RNPEP (Arginyl aminopeptidase) in Equus caballus [F6Y2D5]

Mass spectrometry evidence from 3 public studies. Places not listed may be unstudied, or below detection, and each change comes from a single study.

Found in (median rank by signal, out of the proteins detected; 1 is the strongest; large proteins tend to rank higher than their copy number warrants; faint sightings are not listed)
myofibroblasts | #1000 of 3200 (1 study)
deep digital flexor tendon | #1400 of 3900 (1 study)
superficial digital flexor tendon | #1600 of 4600 (1 study)
common digital extensor tendon | #1600 of 3800 (1 study)
articular cartilage | #1600 of 3000 (1 study)